## CRK40, Cysteine-rich receptor-like protein kinase 40 in Arabidopsis thaliana [Q9SYS3]

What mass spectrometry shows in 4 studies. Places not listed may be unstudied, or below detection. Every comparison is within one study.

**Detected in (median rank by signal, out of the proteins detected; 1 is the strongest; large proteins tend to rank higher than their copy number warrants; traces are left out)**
* whole plant [#6400 of 10000 (1 study)]

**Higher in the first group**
* combined high light and chilling stress (72 h) vs control conditions, in Col-0, in rosette leaves of Arabidopsis thaliana Col-0 plants: quantified only in Col-0 stress (n=3)
* pNHP1 line vs wild type, in leaves of 28-day-old Arabidopsis thaliana plants: 8x (n=3)
* pNHP2 line vs wild type, in leaves of 28-day-old Arabidopsis thaliana plants: 8.8x (n=3)

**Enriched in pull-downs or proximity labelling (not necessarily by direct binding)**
* YFP-RH3 pull-down vs untransformed control, Pst DC3000 hrcC- inoculated, in anti-GFP pull-downs from leaves of adult Arabidopsis thaliana plants inoculated with Pseudomonas syringae pv. tomato DC3000 hrcC-: 7.3x (n=3)
* YFP-RH3 pull-down vs untransformed control, Pst DC3000 (HopZ1a) inoculated, in anti-GFP pull-downs from leaves of adult Arabidopsis thaliana plants inoculated with Pseudomonas syringae pv. tomato DC3000 (HopZ1a): 3.4x (n=3)